# Sipa1l1 Signal-induced proliferation-associated 1-like protein 1, Mus musculus (entries 1 to 173 of 346)

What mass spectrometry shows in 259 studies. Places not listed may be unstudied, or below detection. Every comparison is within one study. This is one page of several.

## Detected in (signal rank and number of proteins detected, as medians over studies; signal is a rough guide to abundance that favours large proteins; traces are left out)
MH22a cells	#650 of 6300 (1 study)
prefrontal cortex	#620 of 5600 (4 studies, 210 to 1300)
olfactory bulb	#780 of 3600 (3 studies, 220 to 1100)
MIN6 cells	#1300 of 8300 (1 study)
cultured hippocampal neurons	#1000 of 4400 (1 study)
Th17 cells	#1300 of 6000 (1 study)
striatum	#1300 of 5400 (8 studies, middle half 1000 to 1800)
peritoneal mast cells	#1200 of 4700 (1 study)
cerebral cortex	#1400 of 4800 (14 studies, middle half 1000 to 2000)
medial prefrontal cortex	#1000 of 2400 (1 study)
hippocampus	#1400 of 4400 (32 studies, middle half 1000 to 1800)
Ba/F3 cells	#1500 of 4900 (3 studies, 1300 to 2300)
cortical astrocytes	#1700 of 6500 (1 study)
brain	#1600 of 5400 (37 studies, middle half 940 to 2600)
frontal cortex	#1600 of 5400 (2 studies, 1000 to 2300)
colon epithelial cells	#1900 of 7300 (2 studies, 1600 to 2300)
cortex	#1500 of 4200 (1 study)
T-cell blasts	#1500 of 4100 (1 study)
thalamus	#2300 of 8800 (1 study)
fibroblasts	#2200 of 7900 (1 study)
induced regulatory T cells	#1500 of 3800 (1 study)
dentate gyrus	#1600 of 3800 (2 studies, 1200 to 1900)
ML-1 cells	#2100 of 7000 (1 study)
Th2 cells	#2200 of 7200 (2 studies, 1800 to 2600)
podocytes	#2300 of 7400 (1 study)
lung fibroblasts	#2300 of 7100 (1 study)
mixed forebrain culture	#1600 of 3300 (1 study)
Hepa 1-6 cells	#2500 of 7800 (1 study)
cortical neurons	#2100 of 4900 (5 studies, 1100 to 4000)
cortical GFP-negative cells	#1900 of 3900 (2 studies, 900 to 3000)
colon epithelium (Mus musculus with Citrobacter rodentium)	#2600 of 6300 (1 study)
Hoxb8 progenitor cells	#2200 of 4800 (1 study)
liver	#2600 of 6500 (12 studies, middle half 2300 to 4300)
MutuDC cells	#2600 of 6400 (1 study)
midbrain	#2400 of 5100 (1 study)
nucleus pulposus	#2200 of 4300 (1 study)
tenocytes	#2700 of 6200 (1 study)
microglia	#2800 of 6600 (2 studies, 2800 to 2900)
spinal cord macrophages	#3200 of 8400 (1 study)
pancreatic cancer cells	#3000 of 7100 (1 study)
hippocampal neurons	#3000 of 7300 (2 studies, 2900 to 3100)
muscle	#2100 of 3500 (1 study)
bone marrow inflammatory monocytes	#3000 of 6700 (1 study)
B16-F10 cells	#3100 of 7400 (1 study)
NCU10K cells	#2200 of 3600 (1 study)
LLC cells	#2700 of 5500 (1 study)
kidney	#2800 of 5800 (8 studies, middle half 2300 to 3600)
CD8+ T cells	#3200 of 7200 (4 studies, 2000 to 4400)
hippocampal graft (Homo sapiens with Mus musculus)	#3300 of 7600 (1 study)
peritoneal exudate cells	#2600 of 4700 (1 study)
NSC-34 cells	#3100 of 6300 (1 study)
embryonic stem cells	#3400 of 6800 (3 studies, 510 to 4900)
intestinal crypts	#2600 of 4100 (1 study)
muscle stem cells	#3400 of 6900 (1 study)
calvarial osteoblasts	#2900 of 4800 (1 study)
brown adipose tissue	#3400 of 6600 (2 studies, 2600 to 4300)
hypothalamus	#3400 of 6300 (5 studies, 2600 to 4800)
pericytes	#3000 of 5000 (1 study)
spermatogonia	#3600 of 7300 (1 study)
T cells	#3500 of 6800 (2 studies, 3100 to 3900)
bone marrow-derived macrophages	#3800 of 7800 (1 study)
forebrain excitatory neurons	#3000 of 4700 (1 study)
glomeruli	#4300 of 9700 (1 study)
spleen	#3700 of 7200 (4 studies, 2000 to 5400)
adipose tissue	#3500 of 6500 (1 study)
kidney tubules	#3400 of 6100 (2 studies, 3200 to 3600)
mIMCD-3 cells	#3200 of 5100 (2 studies, 2800 to 3500)
cerebellum	#3700 of 6800 (2 studies, 2700 to 4600)
natural killer cells	#3000 of 4600 (1 study)
B cells	#3900 of 7500 (1 study)
femur	#3500 of 6200 (1 study)
CD4+ T cells	#3900 of 7400 (3 studies, 2500 to 5500)
lung adenocarcinoma cells	#3400 of 5500 (1 study)
cytotoxic T cells	#3700 of 6700 (4 studies, 3300 to 3900)
Neuro-2a cells	#3300 of 5200 (2 studies, 2300 to 4300)
lymph node T cells	#3900 of 7000 (1 study)
dorsal root ganglion	#4400 of 8800 (2 studies, 4200 to 4600)
naive CD4+ T cells	#3100 of 4500 (1 study)
splenic red pulp macrophages	#3900 of 6400 (1 study)
cortical neurons (Mus musculus with West Nile virus)	#3400 of 4800 (1 study)
C2C12 cells	#4100 of 7200 (1 study)
primary neurons	#4700 of 9200 (1 study)
iKras PDAC cells	#3500 of 5100 (1 study)
lung	#4100 of 6800 (8 studies, middle half 2500 to 4600)
embryonic fibroblasts	#4400 of 7300 (8 studies, middle half 2900 to 4800)
NIH-3T3 cells	#4300 of 6800 (3 studies, 3900 to 4600)
cardiac outflow tract	#4100 of 6200 (1 study)
spermatocytes	#4400 of 7000 (1 study)
hepatocytes	#4600 of 7700 (2 studies, 4000 to 5200)
retina	#4300 of 6800 (2 studies, 3700 to 5000)
N9 microglia	#4300 of 6300 (1 study)
colon	#5000 of 8200 (4 studies, 1700 to 5800)
visceral adipose tissue	#5200 of 8700 (1 study)
subcutaneous adipose tissue	#5200 of 8700 (1 study)
intestine	#5000 of 8000 (1 study)
sciatic nerve	#4800 of 7000 (3 studies, 1300 to 4900)
pluripotent stem cells	#4800 of 7000 (1 study)
intestinal epithelial cells	#5000 of 7300 (1 study)

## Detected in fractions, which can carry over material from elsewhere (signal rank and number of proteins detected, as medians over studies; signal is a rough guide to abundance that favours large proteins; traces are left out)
brain, membranes	#290 of 3900 (3 studies, 270 to 1100)
cerebral cortex, synaptoneurosomes	#470 of 5500 (2 studies, 260 to 680)
hippocampus, FACS-sorted mossy fiber synaptosomes	#370 of 2400 (1 study)
brain, synaptoneurosomes	#520 of 4300 (1 study)
embryonic stem cells, mitotic chromosomes	#500 of 3100 (1 study)
cerebral cortex, synaptosomes	#970 of 6400 (2 studies, 440 to 1500)
prefrontal cortex, synaptic membranes	#730 of 3100 (1 study)
hippocampus, synaptic membranes	#730 of 2900 (1 study)
brain, synaptic vesicles	#900 of 3100 (1 study)
C2C12 cells, nucleus	#1300 of 5800 (1 study)
hippocampus, synaptosomes	#1400 of 5000 (3 studies, 430 to 1600)
hippocampus, cytosol	#1900 of 7800 (1 study)
cerebral cortex, cytosol	#2200 of 8200 (1 study)
striatum, synaptosomes	#2200 of 7800 (1 study)

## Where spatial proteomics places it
plasma membrane (UniProt gives cytoplasm and cytoskeleton)	liver

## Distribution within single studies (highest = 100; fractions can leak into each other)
brain 100, kidney 44, liver 34
hippocampus 100, cerebral cortex 85, cerebellum 37
brain 100, kidney 42, liver 35
brain 100, kidney 47, small intestine 46, spleen 33, down to subcutaneous white adipose tissue 20
sciatic nerve 100, dorsal spinal cord 16, dorsal root ganglion 15, paw skin 8
olfactory bulb 100, frontal cortex 75, hippocampus 72, septum 49, down to cerebellum 15

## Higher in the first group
LPS + IL-4 stimulation vs naive, in primary B cells from mouse lymph nodes, activated in culture: 6.8x (n=3)
LPS and IL-4 (24 h) vs naive, in CD19+ B cells sorted from lymph nodes of adult C57BL/6 mice: 3x (n=3)
anti-CD40 + IL-4 (40 h) vs naive, in B cells purified from lymph nodes of adult C57BL/6 mice: 2x (n=3)
LPS (10 ng/ml, 24 h) vs untreated, in bone marrow-derived macrophages differentiated in vitro with M-CSF from C57BL/6J mice: 1.7x (n=4)
4 weeks vs 1 week of age, in brain of C57BL/6J mice: 2.6x (n=9)
wild-type C. rodentium-attached cells (6 dpi) vs uninfected, in EpCAM+ colonic epithelial cells sorted from distal colon of C57BL/6 mice: 1.7x (n=3)
CRM12 C. rodentium-attached cells (6 dpi) vs uninfected, in EpCAM+ colonic epithelial cells sorted from distal colon of C57BL/6 mice: 1.5x (n=3)
C. rodentium-attached vs non-attached cells, wild-type infection at 6 dpi, in EpCAM+ colonic epithelial cells sorted from distal colon of C57BL/6 mice: 1.3x (n=3)
lysolecithin lesion at 7 dpi vs no injection, in corpus callosum of mice: 2x (n=4)
2i + LIF medium vs serum + LIF medium, in 46C mouse embryonic stem cells: 1.6x (n=2)
50 nM rapamycin (40 h) vs DMSO in Ctu1 knockout cells, in mouse EPP2 pancreatic cancer cells with doxycycline-induced Cas9: 1.5x (n=5)
wild-type Citrobacter rodentium infection vs uninfected, in intestinal epithelial cells isolated from the colon of mice: 1.4x (n=2)
sepsis-associated acute kidney injury vs sepsis without kidney injury, both 24 h after LPS, in kidney of adult male C57BL/6 mice: 1.6x (n=6)
CpG vs mock, in MutuDC dendritic cell line from mouse: 3x (n=3)
IL-1β and IL-23 (psoriatic) vs IL-7 alone (homeostatic), in in vitro-expanded IL-17-producing γδ T cells from mouse lymph nodes: 1.8x (n=12)

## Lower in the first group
activated vs naive, in primary B cells from mouse lymph nodes: quantified only in Naive (n=3)
anti-IgM (40 h) vs naive, in B cells purified from lymph nodes of adult C57BL/6 mice: 2.3x (n=3)
anti-IgM + anti-CD40 + IL-4 (40 h) vs naive, in B cells purified from lymph nodes of adult C57BL/6 mice: 2.1x (n=3)
GATA-2 -77 enhancer mutant vs wild type, in FACS-sorted blood progenitor cells from mice: 2.3x (n=3)
Compound 27 Elovl1 inhibitor (5 days) vs vehicle, in cytoplasmic fraction of bone marrow cells from INR leukemic mice co-cultured with bone marrow endothelial cells: 1.6x (n=3)
Zbed6 knockout vs wild type, in C2C12 mouse myoblast cells: 1.5x
CD3/CD28 activation for 24 h vs non-stimulated, empty vector, in primary CD4+ T cells from mice transduced with an empty vector: 1.8x (n=4)
CD3/CD28 activation for 48 h vs non-stimulated, empty vector, in primary CD4+ T cells from mice transduced with an empty vector: 2x (n=4)
day 3 vs day 0 of reprogramming, wild-type, in mouse embryonic fibroblasts and early iPSC colonies during reprogramming with Yamanaka factors: 3.1x (n=3)
day 3 vs day 0 of reprogramming, CYLD-deficient, in mouse embryonic fibroblasts and early iPSC colonies during reprogramming with Yamanaka factors: 2.9x (n=3)
day 4 neutrophils vs day 0 progenitors, control cells, in neutrophils differentiated from mouse Hoxb8 cells for 4 days vs mouse Hoxb8 cell-derived progenitors, before differentiation: 2.1x (n=3)
32 °C vs 37 °C, both in 350 mOsm/l medium, in quiescent primary lung fibroblasts from mice, grown to confluence in culture: 1.4x (n=2)
IgE, IL-4 and IL-33 vs untreated, in cultured primary mouse mast cells: 1.9x (n=4)
APP NL-G-F knock-in vs wild type, 12 months old, in CD11b-positive microglia isolated from cerebrum of mice: 1.9x (n=3)
4F mini-oocytes (day 21) vs in vivo fully grown oocytes, in oocyte-like cells (mini-oocytes) induced in culture from mouse embryonic stem cells vs fully grown oocytes collected from ovaries of mice: 28x (n=3)
24 h 2D culture of primary hepatocytes vs whole liver, in primary hepatocytes isolated from liver of adult male C57BL/6NTac mice and 2D-cultured vs liver of adult male C57BL/6NTac mice: 4.6x (n=8)
zygotene vs leptotene spermatocytes, in sorted male germ cells from mouse testis: 7.4x (n=3)

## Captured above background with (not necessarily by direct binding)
GFP-Eps8 pull-down vs GFP alone, both untreated, in anti-GFP pull-downs from mouse CAD cells: quantified only in Eps8 untreated (n=5)
GFP-Eps8 pull-down vs GFP alone, both treated with 50 µM CK-666 for 1 h, in anti-GFP pull-downs from mouse CAD cells: quantified only in Eps8 CK-666 (n=5)
PSD95 turboID vs cytosolic turboID, in streptavidin pull-downs of biotinylated proteins from mouse cortical neurons: 2.4x (n=2)
PSD95 turboID vs no turboID, in streptavidin pull-downs of biotinylated proteins from mouse cortical neurons: 4x (n=2)
Myc-BirA*-TRIM9 deltaRING pull-down vs Myc-BirA* alone, in streptavidin pull-downs of biotinylated proteins from cultured mouse embryonic cortical neurons: 5.8x (n=2)
Myc-BirA*-TRIM67 deltaRING pull-down vs Myc-BirA* alone, in streptavidin pull-downs of biotinylated proteins from cultured mouse embryonic cortical neurons: 2.3x (n=2)
PSD95 intrabody-TurboID vs control TurboID, wild-type mice, 6 months, in biotinylated proteins captured from hippocampal CA1 pyramidal neurons of mice: 2.5x (n=4)
PSD95 intrabody-TurboID vs control TurboID, AppNL-G-F mice, 6 months, in biotinylated proteins captured from hippocampal CA1 pyramidal neurons of mice: 2.4x (n=4)
PSD95 intrabody-TurboID vs control TurboID, in biotinylated proteins captured from hippocampal CA1 pyramidal neurons of mice: 2.4x (n=4)
Homer1 intrabody-TurboID vs control TurboID, in biotinylated proteins captured from hippocampal CA1 pyramidal neurons of mice: 6.4x (n=4)
BirA*-GIT1 proximity labelling vs BirA* alone, in streptavidin pull-downs of biotinylated proteins from mouse im-PSC-C2 pancreatic fibroblasts: quantified only in GIT1 bait (n=3)
BirA*-LPP proximity labelling vs BirA* alone, in streptavidin pull-downs of biotinylated proteins from mouse im-PSC-C2 pancreatic fibroblasts: quantified only in LPP bait (n=3)
BirA*-PDLIM5 proximity labelling vs BirA* control, in streptavidin pull-downs of biotinylated proteins from mouse im-PSC-C2 pancreatic fibroblasts: quantified only in PDLIM5 bait (n=3)
BirA*-palladin proximity labelling vs BirA* control, in streptavidin pull-downs of biotinylated proteins from mouse im-PSC-C2 pancreatic fibroblasts: quantified only in Palladin bait (n=3); this study has 4 more such comparisons
3XFLAG-TAZ pull-down vs 3XFLAG-Ruby pull-down, in anti-FLAG pull-downs from conditionally immortalized mouse podocytes (hsMPs) expressing 3XFLAG-tagged protein: quantified only in TAZ bait (n=5)
PSD-targeted TurboID vs no TurboID, in streptavidin pull-downs from somatosensory cortex of Tlx3-Cre mice (layer 5 IT neurons): 9.6x (n=2)
PSD-targeted TurboID vs cytoplasmic TurboID, in streptavidin pull-downs from somatosensory cortex of Tlx3-Cre mice (layer 5 IT neurons): 2.3x (n=3)
PSD-targeted TurboID vs no TurboID, in streptavidin pull-downs from somatosensory cortex of Sim1-Cre mice (layer 5 PT neurons): 11x (n=2)

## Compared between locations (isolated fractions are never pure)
cerebellum vs hippocampus, males, in Mus musculus synaptic membranes: 8.9x lower (n=4)
cerebellum vs frontal cortex, in Mus musculus: 5.2x lower (n=8)
GFP-positive interneurons vs GFP-negative cells, both sham, in Mus musculus: 1.6x higher (n=6)
kidney vs brain, in Mus musculus: 2.3x lower (n=2)